# LOC100816590 – RRM domain-containing protein in Glycine max

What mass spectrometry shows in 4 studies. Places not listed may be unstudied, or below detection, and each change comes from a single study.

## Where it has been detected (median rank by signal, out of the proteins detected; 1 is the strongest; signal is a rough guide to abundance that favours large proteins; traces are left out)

leaf — rank 2100 of 7200 (1 study)
root — rank 2200 of 5500 (1 study)
radicle — rank 1700 of 3100 (1 study)
seed — rank 2100 of 3500 (1 study)